defl – Integrator complex subunit 7, Drosophila melanogaster

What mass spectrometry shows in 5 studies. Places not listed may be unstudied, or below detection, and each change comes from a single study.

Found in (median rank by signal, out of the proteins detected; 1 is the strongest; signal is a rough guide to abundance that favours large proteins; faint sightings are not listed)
- S2R+ cells: #2100 of 4200 (1 study)

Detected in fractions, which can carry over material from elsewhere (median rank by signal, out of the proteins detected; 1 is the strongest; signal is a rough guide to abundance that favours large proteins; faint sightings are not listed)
- embryo, nucleus: #740 of 3600 (1 study)

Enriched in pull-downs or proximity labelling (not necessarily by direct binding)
- NTAP-Ph pull-down vs mock pull-down [anti-protein A pull-downs from cryo-milled Drosophila melanogaster embryos]: 5× (n=3)
- FLAG-dIntS13 wild-type pull-down vs naive cells pull-down [anti-FLAG pull-downs from nuclear extracts of Drosophila S2 cells]: 12× (n=3)
- detour:GFP pull-down vs GFP alone [anti-GFP pull-downs from Drosophila S2 cells vs anti-GFP pull-downs from Drosophila S2 cells expressing GFP]: quantified only in detour:GFP (n=3)